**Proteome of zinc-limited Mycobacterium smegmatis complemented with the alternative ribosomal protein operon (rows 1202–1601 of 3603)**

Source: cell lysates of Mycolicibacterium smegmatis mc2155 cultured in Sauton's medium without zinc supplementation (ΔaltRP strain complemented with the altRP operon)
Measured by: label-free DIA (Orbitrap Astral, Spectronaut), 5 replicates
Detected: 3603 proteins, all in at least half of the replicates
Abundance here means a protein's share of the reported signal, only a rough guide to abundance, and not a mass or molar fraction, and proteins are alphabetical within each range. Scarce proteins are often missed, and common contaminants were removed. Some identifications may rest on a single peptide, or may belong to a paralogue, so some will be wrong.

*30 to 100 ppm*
Holo-[acyl-carrier-protein] synthase (acpS); NADP-dependent alcohol dehydrogenase C 1 (adhc1/adhC2); Alanine dehydrogenase (ald); Alanine racemase (alr); 3-dehydroquinate dehydratase (aroQ); Adenosylmethionine-8-amino-7-oxononanoate aminotransferase (bioA); 4-hydroxy-2-oxovalerate aldolase 2 (bphI-2); Cytidylate kinase (cmk); Precorrin-6A synthase (Deacetylating) (cobF); Precorrin-4 C11-methyltransferase (cobM); Cobyric acid synthase (cobQ); D-erythrulose-4-phosphate isomerase 2 (derI2); D-erythrulose kinase (derK); Chromosomal replication initiator protein DnaA (dnaA); ESX-1 secretion-associated protein EspG1 (espG1); FAD-containing monooxygenase EthA (ethA); Fructose-bisphosphate aldolase (fbaA); FHA domain-containing protein FhaB (fhaB); Dihydrofolate reductase (folA); Aspartyl/glutamyl-tRNA(Asn/Gln) amidotransferase subunit C (gatC); Lipid II isoglutaminyl synthase (glutamine-hydrolyzing) subunit GatD (gatD); Alpha-maltose-1-phosphate synthase (glgM); Bifunctional protein GlmU (glmU); Guanylate kinase (gmk); Glycerol-3-phosphate dehydrogenase (gpsA); ATP-dependent helicase HrpA (hrpA); Urocanate hydratase (hutU); Inositol-1-monophosphatase ImpA (impA).
Inositol-3-phosphate synthase (ino1); 4-hydroxy-3-methylbut-2-enyl diphosphate reductase (ispH); Catalase-peroxidase 3 (katG3); 3-ketosteroid-9-alpha-monooxygenase, ferredoxin reductase component (kshB); HTH-type transcriptional repressor KstR (kstR); Signal peptidase I (lepB); DNA polymerase LigD, polymerase domain (ligD); o-succinylbenzoate synthase (menC); Pre-mycofactocin synthase (mftD); Acetaldehyde dehydrogenase 2 (mhpF); Molybdopterin converting factor, subunit 2 (moaE); 1D-myo-inositol 2-acetamido-2-deoxy-alpha-D-glucopyranoside deacetylase (mshB); Anthranilate synthase component 2 (MSMEG_0029); FHA domain protein (MSMEG_0035); TetR-family protein transcriptional regulator (MSMEG_0042); Cell wall synthesis protein Wag31 (MSMEG_0050); Antigen MTB48 (MSMEG_0076); Phosphocarrier protein hpr (MSMEG_0084); Putative S-adenosyl-L-methionine-dependent methyltransferase MSMEG_0093 (MSMEG_0093); Probable transcriptional regulatory protein (MSMEG_0120); Rhamnolipids biosynthesis 3-oxoacyl-[acyl-carrier-protein] reductase (MSMEG_0121); Lyase (MSMEG_0212); L-sorbosone dehydrogenase (MSMEG_0214); YhhW family protein (MSMEG_0215); TIGR04338 family metallohydrolase (MSMEG_0223); O-acetylhomoserine/O-acetylserine sulfhydrylase (MSMEG_0239); NYN domain-containing protein (MSMEG_0251); 3-oxoacyl-[acyl-carrier-protein] reductase MabA (MSMEG_0269).
Integral membrane protein (MSMEG_0317); Rmt2 protein (MSMEG_0387); Uncharacterized protein (MSMEG_0394); NADH-fmn oxidoreductase (MSMEG_0415); Uncharacterized protein (MSMEG_0416); Succinate dehydrogenase flavoprotein subunit (MSMEG_0418); Transporter, major facilitator family protein, putative (MSMEG_0449); Oxidoreductase, FAD-linked (MSMEG_0451); Transcriptional regulator, GntR family protein (MSMEG_0480); MmpS1 protein (MSMEG_0575); MmpL4 protein (MSMEG_0576); Acyl-CoA thioesterase (MSMEG_0580); 3-oxoacyl-[acyl-carrier-protein] reductase MabA (MSMEG_0600); Acyl-CoA dehydrogenase (MSMEG_0603); Glyoxylate reductase (MSMEG_0604); Alpha/beta hydrolase (MSMEG_0605); Putative S-adenosyl-L-methionine-dependent methyltransferase MSMEG_0614/MSMEI_0598 (MSMEG_0614); Amidohydrolase family protein (MSMEG_0628); Iron-sulfur binding oxidoreductase (MSMEG_0637); Beta-1,3-glucanase (MSMEG_0645); 3-oxoacyl-[acyl-carrier-protein] reductase MabA (MSMEG_0655); Transcriptional regulator, TetR family protein (MSMEG_0656); SnoaL-like domain-containing protein (MSMEG_0683); Isoniazid inductible protein IniC (MSMEG_0698); Mycothiol-dependent maleylpyruvate isomerase metal-binding domain-containing protein (MSMEG_0703); Transcriptional regulator, TetR family protein (MSMEG_0712); Acyl-coenzyme A thioesterase THEM4 (MSMEG_0760); Conserved domain protein (MSMEG_0761).
SGNH hydrolase-type esterase domain-containing protein (MSMEG_0794); N-carbamoyl-L-amino acid amidohydrolase (MSMEG_0819); KANL3/Tex30 alpha/beta hydrolase-like domain-containing protein (MSMEG_0824); 3-oxoacyl-[acyl-carrier-protein] reductase MabA (MSMEG_0831); Multisubunit Na+/H+ antiporter, G subunit (MSMEG_0843); Hydrolase (MSMEG_0867); Eptc-inducible aldehyde dehydrogenase (MSMEG_0900); Conserved transmembrane protein (MSMEG_0959); Glyoxalase/bleomycin resistance protein/dioxygenase (MSMEG_1021); Probable transcriptional regulatory protein (MSMEG_1029); O-succinylbenzoic acid--CoA ligase (MSMEG_1062); VOC domain-containing protein (MSMEG_1067); Cell entry (Mce) related family protein (MSMEG_1077); Cobalamin synthesis protein (MSMEG_1123); Ferredoxin (MSMEG_1124); Tryptophan-rich sensory protein (MSMEG_1131); Secreted protein (MSMEG_1136); Formyl-coenzyme A transferase (MSMEG_1154); Carnitinyl-CoA dehydratase (MSMEG_1155); Dihydrodipicolinate synthetase (MSMEG_1156); Cadmium inducible protein cadi (MSMEG_1174); Lipoprotein (MSMEG_1194); DUF2786 domain-containing protein (MSMEG_1225); DNA helicase (MSMEG_1252); Ser/Thr protein phosphatase family protein (MSMEG_1269); Tetratricopeptide repeat family protein (MSMEG_1285); 2-oxo-4-hydroxy-4-carboxy-5-ureidoimidazoline decarboxylase (MSMEG_1294); Uricase (MSMEG_1296).
TetR family protein regulatory protein (MSMEG_1305); Glucokinase (MSMEG_1363); 1-phosphofructokinase (MSMEG_1378); Endonuclease IV (MSMEG_1383); Cutinase superfamily protein (MSMEG_1403); Transcriptional regulatory protein DegU (MSMEG_1494); Cutinase (MSMEG_1529); Alpha/beta hydrolase family protein (MSMEG_1567); tRNA threonylcarbamoyladenosine biosynthesis protein TsaE (MSMEG_1577); Pyrimidine-specific ribonucleoside hydrolase RihA (MSMEG_1621); Roadblock/LC7 domain protein (MSMEG_1638); Aldehyde dehydrogenase (NAD) family protein (MSMEG_1665); Glycerol-3-phosphate dehydrogenase (MSMEG_1736); Uncharacterized protein (MSMEG_1805); MobA-like NTP transferase domain-containing protein (MSMEG_1806); Fe-S metabolism associated SufE (MSMEG_1808); Nucleoside triphosphate pyrophosphatase (MSMEG_1811); TobH protein (MSMEG_1835); Abasic site processing protein (MSMEG_1891); UbiE/COQ5 methyltransferase (MSMEG_1893); Short chain dehydrogenase (MSMEG_1894); Diacylglycerol kinase, catalytic region (MSMEG_1920); isochorismate synthase (MSMEG_1925); Cobyrinic Acid a,c-diamide synthase (MSMEG_1927); RNA helicase (MSMEG_1930); Hydroxylase for synthesis of 2-methylthio-cis-ribozeatin in tRNA (MSMEG_1931); 6-O-methylguanine DNA methyltransferase, DNA binding domain subfamily protein (MSMEG_1939); NAD(+) diphosphatase (MSMEG_1946).
Deazaflavin-dependent nitroreductase family protein (MSMEG_1981); MaoC like domain protein (MSMEG_1993); Transcriptional regulator, MerR family protein (MSMEG_2017); 3-ketoacyl-ACP/CoA redutase (MSMEG_2029); CAIB/BAIF family protein (MSMEG_2073); Cell division protein FtsX (MSMEG_2090); Uroporphyrin-III C-methyltransferase (MSMEG_2127); Aldehyde dehydrogenase (MSMEG_2163); GntR-family protein transcriptional regulator (MSMEG_2173); Fmnh2-utilizing oxygenase (MSMEG_2177); Acyl-CoA dehydrogenase (MSMEG_2208); Luciferase-like domain-containing protein (MSMEG_2249); Cystathionine gamma-synthase (MSMEG_2394); Methyltransferase (MSMEG_2413); SnoaL-like domain-containing protein (MSMEG_2434); DUF2469 family protein (MSMEG_2443); HAD-superfamily protein hydrolase, subfamily protein IIA (MSMEG_2451); AsnC-family protein transcriptional regulator (MSMEG_2472); MarR family protein transcriptional regulatory protein (MSMEG_2476); Lactate 2-monooxygenase (MSMEG_2512); Glyoxylate reductase (MSMEG_2529); MarR-family protein transcriptional regulator (MSMEG_2538); Transcriptional regulator, TetR family protein (MSMEG_2553); Transmembrane protein (MSMEG_2575); Short chain dehydrogenase (MSMEG_2598); Chelatase (MSMEG_2615); DUF2277 domain-containing protein (MSMEG_2642); DUF1802 family protein (MSMEG_2643).
Sfp-type phosphopantetheinyl transferase (MSMEG_2648); DUF222 domain-containing protein (MSMEG_2663); Multimeric flavodoxin WrbA (MSMEG_2666); Transmembrane protein (MSMEG_2668); Carveol dehydrogenase (MSMEG_2687); Competence-damaged protein (MSMEG_2693); Limonene-1,2-epoxide hydrolase domain-containing protein (MSMEG_2698); DUF3046 domain-containing protein (MSMEG_2700); Glutamate transport ATP-binding protein GluA (MSMEG_2728); RNA polymerase sigma factor (MSMEG_2752); dUTPase (MSMEG_2763); RNA methyltransferase (MSMEG_2773); Diguanylate cyclase (Ggdef) domain protein (MSMEG_2774); SnoaL-like domain-containing protein (MSMEG_2901); Aldo/keto reductase (MSMEG_2920); Bacterial extracellular solute-binding protein, family protein 5 (MSMEG_2963); Peptidyl-prolyl cis-trans isomerase (MSMEG_2974); AAA ATPase, central region (MSMEG_3021); Putative pre-16S rRNA nuclease (MSMEG_3026); Membrane protein implicated in regulation of membrane protease activity (MSMEG_3154); LAO/AO transport system ATPase (MSMEG_3160); Secreted protein (MSMEG_3171); Nitroreductase (MSMEG_3204); Glutamate synthase, NADH/nadph, small subunit (MSMEG_3226); Integral membrane protein (MSMEG_3234); ABC transporter, ATP-binding protein (MSMEG_3250); Branched-chain amino acid ABC transporter ATP-binding protein (MSMEG_3251); DUF385 domain-containing protein (MSMEG_3278).
3-isopropylmalate dehydrogenase (MSMEG_3285); Short-chain dehydrogenase/reductase SDR (MSMEG_3302); Zinc-binding alcohol dehydrogenase (MSMEG_3306); Transcriptional regulator, GntR family protein (MSMEG_3345); Nitrilase/cyanide hydratase and apolipoprotein N-acyltransferase (MSMEG_3347); Deazaflavin-dependent nitroreductase family protein (MSMEG_3356); YaeQ protein (MSMEG_3358); Beta-lactamase (MSMEG_3376); Cupin domain protein (MSMEG_3394); Polyketide cyclase / dehydrase and lipid transport (MSMEG_3418); Esterase family protein (MSMEG_3437); NADH:ubiquinone reductase (non-electrogenic) (MSMEG_3457); TetR family protein transcriptional regulator (MSMEG_3469); NAD-dependent epimerase/dehydratase (MSMEG_3470); Secreted protein (MSMEG_3493); Secreted protein (MSMEG_3494); Amino acid decarboxylase, Pyridoxal-dependent protein (MSMEG_3506); Uncharacterized protein (MSMEG_3540); Carboxymethylenebutenolidase (MSMEG_3558); EthD domain-containing protein (MSMEG_3569); Urease accessory protein UreD (MSMEG_3622); ComA operon protein 2 (MSMEG_3628); CBS domain protein (MSMEG_3637); VWFA domain-containing protein (MSMEG_3641); Transcriptional regulator, MerR family protein (MSMEG_3644); Transcriptional regulator, MerR family protein (MSMEG_3646); Carboxylic ester hydrolase (MSMEG_3667); Phosphohydrolase (MSMEG_3679).
SGNH hydrolase-type esterase domain-containing protein (MSMEG_3682); Medium chain acyl-CoA synthetase (MSMEG_3687); 3-alpha-hydroxysteroid dehydrogenase (MSMEG_3704); Linear gramicidin synthetase subunit C (MSMEG_3715); MutT/nudix family protein (MSMEG_3745); Putative 3-methyladenine DNA glycosylase (MSMEG_3759); Esterase (MSMEG_3829); UPF0235 protein MSMEG_3845 (MSMEG_3845); Transcriptional regulator, CadC (MSMEG_3856); Amidohydrolase 3 (MSMEG_3861); Pyridoxamine 5'-phosphate oxidase family protein (MSMEG_3863); Precorrin-8X methylmutase (MSMEG_3872); Short chain dehydrogenase (MSMEG_3879); Protein pafC (MSMEG_3888); Luciferase-like domain-containing protein (MSMEG_3977); Amidohydrolase family protein (MSMEG_4063); 2-deoxy-D-gluconate 3-dehydrogenase (MSMEG_4117); Cell envelope protein (MSMEG_4187); Uncharacterized protein (MSMEG_4195); LppL protein (MSMEG_4196); Peptidase M20 (MSMEG_4200); Uncharacterized protein (MSMEG_4257); Cytochrome bc1 complex cytochrome b subunit (MSMEG_4263); Integral membrane protein (MSMEG_4273); TIGR01777 family protein (MSMEG_4284); Protease (MSMEG_4296); Regulatory protein (MSMEG_4304); protein-tyrosine-phosphatase (MSMEG_4309).
Alkyl hydroperoxide reductase/ Thiol specific antioxidant/ Mal allergen (MSMEG_4320); Short chain dehydrogenase (MSMEG_4330); Flavoprotein (MSMEG_4334); Metallo-beta-lactamase family protein (MSMEG_4342); Dehydrogenase/reductase SDR family protein member 10 (MSMEG_4382); LysR family protein transcriptional regulatory protein (MSMEG_4394); Cutinase (MSMEG_4465); MarR-family protein transcriptional regulator (MSMEG_4471); DNA polymerase III, delta subunit (MSMEG_4572); Oxidoreductase YisS (MSMEG_4650); AP endonuclease, family protein 2 superfamily protein (MSMEG_4653); acetolactate synthase (MSMEG_4664); Oxidoreductase alpha (Molybdopterin) subunit (MSMEG_4668); Na+/H+ antiporter (MSMEG_4682); Oxidoreductase YdbC (MSMEG_4686); DUF3618 domain-containing protein (MSMEG_4752); Acyl-CoA dehydrogenase (MSMEG_4845); Uncharacterized protein (MSMEG_4909); RemO protein (MSMEG_4962); Luciferase-like domain-containing protein (MSMEG_4967); Rrf2 family protein (Putative transcriptional regulator) (MSMEG_4974); Bacterial extracellular solute-binding protein, family protein 5 (MSMEG_4999); Transcriptional regulator, LysR family protein (MSMEG_5000); Smu12A (MSMEG_5010); DUF2510 domain-containing protein (MSMEG_5013); Adenylate and Guanylate cyclase catalytic domain protein (MSMEG_5018); T/U mismatch-specific DNA glycosylase (MSMEG_5024); Bacterial extracellular solute-binding protein (MSMEG_5061).
Major facilitator superfamily protein MFS_1 (MSMEG_5167); Pyridoxamine 5'-phosphate oxidase family protein (MSMEG_5170); Enoyl-CoA hydratase PaaB (MSMEG_5185); Acyl-CoA dehydrogenase (MSMEG_5199); Hydrolase, alpha/beta fold family protein (MSMEG_5209); Hydrolase (MSMEG_5210); Deazaflavin-dependent nitroreductase family protein (MSMEG_5215); Glyoxalase family protein (MSMEG_5216); Patatin (MSMEG_5284); Polyketide cyclase / dehydrase and lipid transport (MSMEG_5401); Transcriptional regulator, ArsR family protein (MSMEG_5405); exopolyphosphatase (MSMEG_5413); Retinol dehydrogenase 13 (MSMEG_5430); DUF5642 domain-containing protein (MSMEG_5452); Acetyltransferase Pat (MSMEG_5458); Oxidoreductase (MSMEG_5466); Peptidase S1 and S6, chymotrypsin/Hap (MSMEG_5486); Glyoxalase (MSMEG_5560); Uncharacterized protein (MSMEG_5586); 23s ribosomal RNA methyltransferase (MSMEG_5687); Cyclase/dehydrase (MSMEG_5690); Glutathione S-transferase (MSMEG_5695); Integral membrane protein (MSMEG_5697); Acetyl-CoA acetyltransferase (MSMEG_5721); Polysaccharide deacetylase family protein (MSMEG_5728); Knr4/Smi1-like domain-containing protein (MSMEG_5752); Fatty acid desaturase (MSMEG_5773); Probable exported protein (MSMEG_5785).
Metallo-beta-lactamase superfamily protein (MSMEG_5834); Lipoprotein LpqN (MSMEG_5924); ATP-dependent DNA helicase RecQ (MSMEG_5935); RNA polymerase subunit sigma-70 (MSMEG_6005); Acetoacetyl-CoA synthase (MSMEG_6024); Serine aminopeptidase S33 domain-containing protein (MSMEG_6029); Transcriptional regulator, TetR family protein (MSMEG_6032); 2-hydroxy-6-ketonona-2,4-dienedioic acid hydrolase (MSMEG_6037); Cation ABC transporter, ATP-binding protein, putative (MSMEG_6046); Uncharacterized protein (MSMEG_6055); Lipoprotein (MSMEG_6064); D-isomer specific 2-hydroxyacid dehydrogenase (MSMEG_6126); Non-ribosomal peptide synthetase (MSMEG_6137); DNA polymerase III subunit delta' (MSMEG_6153); Diaminopimelate decarboxylase (MSMEG_6197); Secreted protein (MSMEG_6202); Polyketide cyclase / dehydrase and lipid transport (MSMEG_6207); Manganese containing catalase (MSMEG_6213); GatB/Yqey domain protein (MSMEG_6214); Transcriptional regulator, PadR family protein (MSMEG_6227); Thiopurine S-methyltransferase (Tpmt) superfamily protein (MSMEG_6235); Transcriptional regulator (MSMEG_6265); KanY protein (MSMEG_6282); DNA-binding protein (MSMEG_6290); Transcriptional regulatory protein (MSMEG_6293); Uncharacterized protein (MSMEG_6305); Haloalkane dehalogenase 1 (MSMEG_6314); Short-chain dehydrogenase/reductase SDR (MSMEG_6340).
Cysteine desulfurase family protein (MSMEG_6363); DNA-binding protein (MSMEG_6368); Decaprenyl-phosphate phosphoribosyltransferase (MSMEG_6401); Decaprenylphosphoryl-5-phosphoribose phosphatase (MSMEG_6402); Putative Rieske 2Fe-2S iron-sulfur protein MSMEG_6410/MSMEI_6242 (MSMEG_6410); Uncharacterized protein (MSMEG_6434); Secreted protein (MSMEG_6482); EfeO-type cupredoxin-like domain-containing protein (MSMEG_6502); Acyl-CoA dehydrogenase domain protein (MSMEG_6512); Peroxynitrite isomerase 1 (MSMEG_6574); Pyridoxamine 5'-phosphate oxidase family protein (MSMEG_6576); Haemophore haem-binding domain-containing protein (MSMEG_6579); Acyl-CoA dehydrogenase (MSMEG_6584); Acyl-CoA dehydrogenase (MSMEG_6585); Secreted protein (MSMEG_6595); Superoxide dismutase (MSMEG_6636); ABC transporter, permease protein (MSMEG_6726); Glycerol operon regulatory protein (MSMEG_6757); Phosphoribulokinase/uridine kinase (MSMEG_6800); Class II aldolase/adducin domain protein (MSMEG_6863); Endoribonuclease L-PSP family protein (MSMEG_6875); Transcriptional regulator (MSMEG_6886); Hydrolase (MSMEG_6906); Transcriptional regulatory protein (MSMEG_6913); tRNA adenylyltransferase (MSMEG_6926); N-acetylmuramoyl-L-alanine amidase (MSMEG_6935); Soj family protein (MSMEG_6939); peptide-methionine (R)-S-oxide reductase (msrB).
Fatty-acid O-methyltransferase (mtf2); adenosylhomocysteine nucleosidase (mtnN); UDP-N-acetylmuramate--L-alanine ligase (murC); nicotinate-nucleotide diphosphorylase (carboxylating) (nadC); Endonuclease NucS (nucS); Trehalose 6-phosphate phosphatase (otsB); 3-methyl-2-oxobutanoate hydroxymethyltransferase (panB); Phosphate-specific transport system accessory protein PhoU (phoU); GDP-mannose-dependent alpha-(1-6)-phosphatidylinositol monomannoside mannosyltransferase (pimB); Serine/threonine-protein kinase PknG (pknG); Penicillin-binding protein 1A (ponA1); Polyprenol monophosphomannose synthase (ppm1); Peptide chain release factor 1 (prfA); Peptide chain release factor 3 (prfC); Phosphoenolpyruvate-protein phosphotransferase (ptsI); Phosphoribosylglycinamide formyltransferase (purN); Dihydroorotate dehydrogenase (quinone) (pyrD); DNA repair protein RadA (radA); DNA replication and repair protein RecF (recF); ATP-dependent DNA helicase RecG (recG); Sensory transduction protein RegX3 (regX3); Riboflavin biosynthesis protein RibD (ribD); Ribosomal-protein-alanine acetyltransferase (rimI); Large ribosomal subunit protein bL19 (rplS); Large ribosomal subunit protein bL28 (rpmB); Large ribosomal subunit protein uL30 (rpmD); DNA-directed RNA polymerase subunit omega (rpoZ); Putative 4-hydroxy-4-methyl-2-oxoglutarate aldolase (rraA).
Holliday junction branch migration complex subunit RuvA (ruvA); Putative ESX-1 scaffolding and assembly protein SaeA (saeA); Chromosome partition protein Smc (smc); Acyl-CoA thioesterase II (tesB); tRNA (guanine-N(7)-)-methyltransferase (trmB); Uracil-DNA glycosylase (ung); Exodeoxyribonuclease 7 large subunit (xseA); Xylitol-binding protein (xypA).